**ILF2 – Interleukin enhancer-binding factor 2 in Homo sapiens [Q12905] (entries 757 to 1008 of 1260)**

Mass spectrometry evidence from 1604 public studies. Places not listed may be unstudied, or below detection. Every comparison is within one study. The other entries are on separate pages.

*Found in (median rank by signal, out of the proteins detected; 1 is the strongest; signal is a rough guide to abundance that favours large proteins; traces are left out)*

- anus; rank 720 of 2600 (1 study)
- HepaRG cells; rank 680 of 2200 (3 studies, 250 to 1200)
- sonicate fluid; rank 770 of 2700 (1 study)
- oral squamous cell carcinoma tissue; rank 600 of 1700 (1 study)
- B cells; rank 790 of 2900 (3 studies, 720 to 1800)
- dermal interstitial fluid; rank 530 of 1300 (1 study)
- colon goblet cells; rank 1200 of 6800 (1 study)
- HLE-B3 cells; rank 1000 of 4600 (1 study)
- olfactory bulb; rank 830 of 3000 (2 studies, 700 to 960)
- kidney cortex; rank 840 of 3100 (3 studies, 150 to 1300)
- 3D intestinal model (Homo sapiens with Entamoeba histolytica); rank 530 of 1200 (1 study)
- bone marrow plasma cells; rank 1100 of 4900 (2 studies, 520 to 1600)
- duodenum; rank 560 of 1300 (2 studies, 540 to 580)
- hepatocytes; rank 920 of 3500 (7 studies, 670 to 1200)
- gastric tumor tissue; rank 600 of 1500 (1 study)
- thoracic aorta; rank 1300 of 6800 (1 study)
- MKN45 cells; rank 770 of 2400 (1 study)
- aortic valve; rank 980 of 3800 (1 study)
- intermediate monocytes; rank 1000 of 4100 (1 study)
- fibroblastic foci; rank 720 of 2000 (2 studies, 370 to 1100)
- HCT-15 cells; rank 1200 of 5900 (2 studies, 300 to 2200)
- temporal cortex; rank 1100 of 4800 (2 studies)
- decidua; rank 710 of 1900 (1 study)
- HFE145 cells; rank 800 of 2400 (1 study)
- gingival crevicular fluid (Homo sapiens with microbial community); rank 820 of 2500 (1 study)
- frontal cortex; rank 980 of 3500 (6 studies, 810 to 2200)
- epithelium overlying fibroblastic foci; rank 830 of 2500 (1 study)
- cerebral cortex; rank 1100 of 4600 (6 studies, 180 to 1400)
- JJN-3 cells; rank 1500 of 8400 (1 study)
- ileum; rank 990 of 3500 (1 study)
- thyroid; rank 740 of 1900 (3 studies, 560 to 960)
- tumor interstitial fluid; rank 620 of 1400 (2 studies, 290 to 950)
- HaCaT cells (Homo sapiens with Human alphaherpesvirus 1); rank 1300 of 5800 (1 study)
- SNU-475 cells; rank 540 of 1000 (1 study)
- HCC38 cells; rank 530 of 960 (1 study)
- right atrial appendage; rank 1100 of 3900 (1 study)
- temporal lobe; rank 1000 of 3800 (1 study)
- follicular fluid; rank 540 of 980 (1 study)
- 3D intestinal model; rank 570 of 1100 (1 study)
- endometrial stromal cells; rank 620 of 1300 (1 study)
- mammary gland; rank 540 of 950 (1 study)
- alveolar type 2 epithelial cells; rank 900 of 2600 (1 study)
- HK-2 cells; rank 1200 of 4600 (2 studies, 170 to 2200)
- OCI cells; rank 960 of 2900 (1 study)
- uterosacral ligament; rank 530 of 870 (1 study)
- infrarenal aorta; rank 870 of 2300 (1 study)
- PANC-1 and stellate cell co-culture; rank 840 of 2200 (1 study)
- 3D bone model; rank 1000 of 3300 (1 study)
- THP-1 macrophages (Homo sapiens with Vaccinia virus); rank 1600 of 7200 (1 study)
- spleen; rank 1100 of 3200 (1 study)
- premotor cortex; rank 1100 of 3700 (1 study)
- amnion; rank 870 of 2100 (1 study)
- femoral artery; rank 1100 of 3600 (1 study)
- hepatocyte spheroids; rank 1100 of 3200 (3 studies, 920 to 1700)
- visceral adipose tissue; rank 900 of 2300 (3 studies, 490 to 930)
- skin dermal-epidermal junction; rank 580 of 920 (1 study)
- entorhinal cortex; rank 1300 of 4800 (1 study)
- tubulointerstitium; rank 690 of 1300 (1 study)
- surgical drain fluid; rank 790 of 1700 (1 study)
- sputum; rank 830 of 1800 (3 studies, 670 to 1100)
- carotid atherosclerotic plaque; rank 1100 of 3000 (2 studies, 870 to 1300)
- white matter; rank 1100 of 3100 (4 studies, 940 to 1900)
- brainstem; rank 1200 of 4000 (1 study)
- SGBS preadipocytes; rank 1000 of 2600 (1 study)
- ileal surface epithelium; rank 640 of 1100 (1 study)
- primary hepatocytes; rank 1500 of 5400 (2 studies, 1200 to 1700)
- heart left ventricle; rank 1500 of 5500 (3 studies, 1000 to 2300)
- small intestine epithelium; rank 600 of 890 (1 study)
- ascending colon; rank 960 of 2300 (1 study)
- nasal mucosa; rank 1000 of 2400 (2 studies, 410 to 1600)
- carotid artery; rank 950 of 2200 (1 study)
- NUGC-4 cells; rank 980 of 2300 (1 study)
- meninges; rank 1100 of 2800 (2 studies, 960 to 1200)
- skull; rank 1300 of 4200 (2 studies, 830 to 1900)
- macrophages; rank 1200 of 3600 (2 studies, 670 to 1800)
- heart; rank 1100 of 2800 (5 studies, 560 to 1800)
- amygdala; rank 890 of 1700 (1 study)
- CA1 region of hippocampus; rank 1600 of 5300 (1 study)
- prefrontal cortex; rank 880 of 1600 (3 studies, 780 to 1300)
- epiretinal membrane; rank 740 of 1200 (1 study)
- WM-266-4 cells; rank 1100 of 2500 (1 study)
- ocular surface; rank 880 of 1600 (1 study)
- left atrium; rank 1600 of 5300 (1 study)
- muscle-tendon tissue; rank 1200 of 3000 (1 study)
- substantia nigra; rank 1600 of 5000 (2 studies, 1300 to 1900)
- hippocampus; rank 1500 of 4200 (3 studies, 1400 to 1700)
- trigeminal ganglion; rank 1100 of 2300 (1 study)
- interventricular septum; rank 1700 of 5400 (1 study)
- perirhinal cortex; rank 1600 of 4900 (1 study)
- aortic smooth muscle cells; rank 1700 of 5300 (1 study)
- subcutaneous adipose tissue; rank 1300 of 3100 (4 studies, 820 to 1800)
- bile; rank 1100 of 2000 (2 studies, 870 to 1300)
- colon submucosa/wall; rank 1300 of 3000 (1 study)
- thrombus; rank 850 of 1200 (1 study)
- dorsolateral prefrontal cortex; rank 1300 of 2800 (1 study)
- mural thrombus; rank 1000 of 1700 (1 study)
- left ventricle; rank 1700 of 5000 (5 studies, 1000 to 2300)
- pancreatic stroma; rank 1100 of 2000 (1 study)
- gastric tumor stroma; rank 980 of 1500 (1 study)
- KMS-34 cells; rank 1700 of 4700 (1 study)
- bronchoalveolar lavage fluid; rank 1400 of 3200 (2 studies, 1200 to 1600)
- proximal colon; rank 1000 of 1600 (1 study)
- skeletal muscle; rank 1400 of 3000 (9 studies, middle half 1100 to 1600)
- uterine fluid; rank 1300 of 2400 (1 study)
- drain fluid; rank 980 of 1500 (1 study)
- motor cortex; rank 1400 of 3000 (1 study)
- left ventricle myocardium; rank 1300 of 2700 (2 studies, 950 to 1700)
- distal colon; rank 1000 of 1600 (1 study)
- pleura; rank 2000 of 5500 (1 study)
- intestine; rank 1300 of 2400 (2 studies, 1200 to 1400)
- temporal artery; rank 1800 of 4200 (1 study)
- germinal vesicle oocytes; rank 2100 of 6000 (1 study)
- vertebra bone marrow; rank 2100 of 5400 (1 study)
- tear fluid; rank 1600 of 3100 (3 studies, 1100 to 1800)
- 2-cell embryo; rank 2200 of 6100 (1 study)
- right atrium; rank 2100 of 5200 (2 studies, 1700 to 2500)
- myocardium; rank 1600 of 2800 (1 study)
- adipocytes; rank 1800 of 3700 (2 studies, 900 to 2700)
- skeletal muscle fibers; rank 1600 of 2600 (2 studies, 1200 to 2000)
- embryoid bodies; rank 2800 of 7200 (1 study)
- occipital artery; rank 2300 of 4200 (1 study)
- right ventricle myocardium; rank 1800 of 2600 (1 study)
- VL-17A cells; rank 2800 of 6100 (1 study)
- sperm; rank 2600 of 5000 (3 studies, 2000 to 3900)
- soleus muscle; rank 2500 of 4700 (2 studies, 1800 to 3200)

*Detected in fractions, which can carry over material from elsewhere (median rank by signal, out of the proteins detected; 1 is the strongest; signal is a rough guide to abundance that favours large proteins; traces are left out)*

- RPE1 cells, chromatin; rank 17 of 4600 (1 study)
- HEK293 cells, exported nanoparticle-condensate complexes; rank 21 of 2500 (1 study)
- HAP1 cells, nucleus; rank 26 of 2400 (1 study)
- HEK293F cells, nucleus; rank 38 of 5100 (1 study)
- HEK293 cells, chromatin; rank 40 of 4500 (1 study)
- REH cells, nucleus; rank 30 of 1400 (1 study)
- BEAS-2B cells, nucleus; rank 52 of 3600 (1 study)
- Jurkat cells, nucleus; rank 39 of 1900 (1 study)
- HEK293 cells, Sarkosyl-soluble fraction; rank 56 of 3300 (1 study)
- foreskin fibroblasts, nucleus; rank 69 of 4500 (1 study)
- rhabdomyosarcoma cells, membranes; rank 70 of 4500 (1 study)
- MDA-MB-231 cells, nucleus; rank 76 of 4600 (1 study)
- pancreatic cancer cell lines, nucleus; rank 60 of 2800 (1 study)
- KBM-7 cells, chromatin; rank 65 of 3200 (1 study)
- U2OS cells, chromatin; rank 71 of 3600 (2 studies, 51 to 91)
- U2OS cells, nucleus; rank 64 of 2300 (2 studies, 33 to 95)
- HCT116 cells, nucleoli; rank 47 of 970 (1 study)
- coronary artery endothelial cells, nucleus; rank 53 of 1200 (1 study)
- LNCaP cells, extracellular vesicles; rank 120 of 3800 (1 study)
- HEK293F cells, sucrose cushion pellet; rank 91 of 2000 (1 study)
- BLaER1 cells, chromatin; rank 150 of 4800 (1 study)
- HCT116 cells, nucleus; rank 120 of 3100 (4 studies, 36 to 180)
- MIA PaCa-2 cells, membranes; rank 100 of 2300 (1 study)
- U2OS cells, microtubule-enriched residue; rank 120 of 2800 (1 study)
- PNT2 cells, membranes; rank 120 of 3000 (1 study)
- NGP cells, plasma membrane; rank 160 of 5500 (1 study)
- HEK293 cells, nucleus; rank 78 of 1200 (1 study)
- NCI-H358 cells in decellularized lung scaffold, extracellular matrix extract (Homo sapiens with Rattus norvegicus); rank 120 of 3000 (1 study)
- fibroblasts, nucleus (Homo sapiens with Murine respirovirus); rank 200 of 6600 (1 study)
- kidney organoids, extracellular matrix; rank 150 of 3500 (1 study)
- IMR-90 cells, insoluble fraction; rank 220 of 7300 (1 study)
- fibroblasts, nucleus; rank 210 of 6600 (1 study)
- fetal cortex cerebroids, cellular CHAPS-soluble fraction; rank 140 of 2700 (1 study)
- LS1034 cells, culture medium; rank 200 of 5700 (1 study)
- glioblastoma cells, mitochondria-associated membranes; rank 240 of 7500 (1 study)
- fetal cortex cerebroids, insoluble extracellular matrix fraction; rank 140 of 2500 (1 study)
- MCF7 cells, nucleus; rank 87 of 980 (1 study)
- brain microvascular endothelial cells, extracellular vesicles; rank 130 of 2200 (2 studies, 79 to 190)
- tumoroids, culture medium; rank 83 of 760 (1 study)
- induced pluripotent stem cells, culture medium; rank 120 of 1600 (1 study)
- C-33 A cells, cytoplasm; rank 140 of 2300 (1 study)
- Huh7 cells, polysomes (Homo sapiens with Zika virus); rank 96 of 960 (1 study)
- KG-1a cells, SMA-resistant membranes; rank 160 of 2700 (1 study)
- kidney organoids, cellular fraction; rank 200 of 4100 (1 study)
- DiFi cells, supermeres; rank 100 of 1100 (2 studies, 88 to 120)
- SU-DHL-5 cells, chromatin; rank 200 of 3400 (1 study)
- SK-BR-3 cells, membranes; rank 170 of 2500 (1 study)
- Huh7 cells, polysomes (Homo sapiens with Poliovirus); rank 110 of 990 (1 study)
- Huh7 cells, polysomes; rank 110 of 990 (1 study)
- A549 cells, nucleus; rank 140 of 1500 (1 study)
- breast cancer cell lines, culture medium; rank 140 of 1500 (1 study)
- RPE1 cells, DNA-protein cross-links; rank 170 of 2200 (1 study)
- KU812 cells, RNA-binding proteome; rank 140 of 1400 (1 study)
- PC-3 cells, extracellular vesicles; rank 220 of 3600 (1 study)
- naive pluripotent stem cells, chromatin; rank 280 of 5600 (1 study)
- pancreatic cancer stem cells, culture medium; rank 140 of 1400 (1 study)
- Huh7 cells, polysomes (Homo sapiens with Dengue virus); rank 120 of 880 (1 study)
- pancreatic cancer cells, culture medium; rank 140 of 1300 (1 study)
- Man-13 embryonic stem cells, culture medium; rank 190 of 2300 (1 study)
- THP-1 cells, culture medium; rank 180 of 2000 (1 study)
- colorectal cancer cell lines, culture medium; rank 260 of 4100 (1 study)
- lung cancer cell lines, culture medium; rank 260 of 4100 (1 study)
- glioblastoma cells, culture medium; rank 200 of 2300 (2 studies, 190 to 210)
- pancreatic cancer cell lines, culture medium; rank 230 of 2900 (2 studies, 200 to 250)
- K562 cells, lysosomal insoluble fraction; rank 250 of 3600 (1 study)
- MEG-01 cells, secretome; rank 200 of 2300 (1 study)
- HEK293T cells, microsomes; rank 340 of 6400 (1 study)
- HEK293T cells, FUS droplets; rank 210 of 2400 (1 study)
- HIPEC cells, extracellular vesicles (Homo sapiens with Human betaherpesvirus 5); rank 210 of 2300 (1 study)
- MCF7 cells, cytosol; rank 120 of 810 (1 study)
- LoVo cells, culture medium; rank 200 of 2100 (1 study)
- HIPEC cells, extracellular vesicles; rank 210 of 2200 (1 study)
- mammary epithelial cells, ribosomes; rank 130 of 880 (1 study)
- MDA-MB-468 cells, culture medium; rank 220 of 2400 (1 study)
- NCI-H358 tumoroids, extracellular matrix extract; rank 220 of 2500 (1 study)
- HCT116 cells, culture medium; rank 220 of 2400 (2 studies, 180 to 270)
- iPSC-derived cardiac fibroblast matrix, decellularized extracellular matrix; rank 350 of 5700 (1 study)
- NCCIT cells, membranes; rank 270 of 3400 (1 study)
- keratinocytes, integrin adhesion complexes; rank 180 of 1500 (1 study)
- cancer-associated fibroblasts, culture medium; rank 300 of 4100 (1 study)
- HUVEC, culture medium; rank 270 of 3100 (1 study)
- Jurkat cells, extracellular vesicles; rank 190 of 1600 (1 study)
- HCT116 cells, membranes; rank 270 of 3100 (2 studies, 160 to 380)
- SW480 cells, culture medium; rank 300 of 3700 (2 studies, 280 to 330)
- HEK293 cells, nucleoplasm; rank 310 of 3700 (2 studies)
- umbilical vein endothelial cells, mitochondria; rank 280 of 2900 (1 study)
- HEK293F cells, cytoplasm; rank 400 of 5700 (1 study)
- AMO-1 cells, cell surface; rank 270 of 2600 (3 studies, 150 to 430)
- spinal microtissues, culture medium; rank 160 of 830 (1 study)
- HD-MB03 cells, nucleus; rank 250 of 2200 (1 study)
- HEK293 cells, polysome fractions 9-10; rank 290 of 2900 (1 study)
- breast cancer bone metastatic cells, Dact1 condensates; rank 180 of 1100 (1 study)
- angular gyrus, sarkosyl-insoluble fraction; rank 470 of 7500 (1 study)
- trophectoderm stem cells, nanovesicles; rank 250 of 2100 (1 study)
- RKO cells, culture medium; rank 260 of 2200 (1 study)
- 1411H cells, culture medium; rank 180 of 990 (1 study)
- MT-2 cells, culture medium (Homo sapiens with human T-lymphotropic virus 1); rank 160 of 830 (1 study)
- fetal cortex cerebroids, soluble ECM fraction; rank 300 of 2800 (1 study)
- MOLM-13 cells, mitochondria; rank 260 of 2100 (1 study)
- IMR-90 cells, soluble fraction; rank 480 of 7100 (1 study)
- MM.1S cells, cell surface; rank 310 of 2900 (1 study)
- PC-3 cells, membranes; rank 390 of 4600 (1 study)
- Caco-2 cells, culture medium; rank 260 of 2100 (2 studies, 200 to 330)
- AC16 cells, extracellular vesicles; rank 260 of 2000 (1 study)
- MCF-7 cells, extracellular vesicles; rank 280 of 2300 (2 studies, 240 to 330)
- SK-N-AS cells, plasma membrane; rank 390 of 4400 (1 study)
- activated naive B cells, organelles; rank 130 of 470 (1 study)
- retina, extracellular vesicles; rank 220 of 1300 (1 study)
- HEK293T cells, culture medium; rank 240 of 1600 (1 study)
- myoblasts, membranes; rank 330 of 3000 (1 study)
- SH-SY5Y cells, plasma membrane; rank 430 of 4600 (1 study)
- JEG-3 cells, extracellular vesicles (Homo sapiens with Zika virus); rank 260 of 1600 (1 study)
- HEK293F cells, cytosol; rank 340 of 2900 (1 study)
- pancreatic cancer cell lines, cell surface; rank 380 of 3600 (1 study)
- RS4;11 cells, cell surface; rank 330 of 2600 (1 study)
- myotubes, culture medium; rank 320 of 2500 (1 study)
- H1975 cells, culture medium; rank 230 of 1200 (1 study)
- HEK293T cells, extracellular vesicles; rank 310 of 2100 (2 studies)
- HT-29 cells, culture medium; rank 320 of 2200 (1 study)
- cerebral cortex, microvessels; rank 540 of 6100 (1 study)
- NLF cells, plasma membrane; rank 460 of 4300 (1 study)
- HEK293 cells, culture medium; rank 300 of 1900 (2 studies, 190 to 420)
- Huh7 cells, nucleus; rank 460 of 4200 (1 study)
- H1703 cells, culture medium; rank 230 of 1100 (1 study)
- COLO 205 cells, culture medium; rank 340 of 2200 (1 study)
- dermal fibroblasts, extracellular matrix; rank 270 of 1400 (1 study)
- pancreatic ductal adenocarcinoma cells, secretome; rank 420 of 3100 (1 study)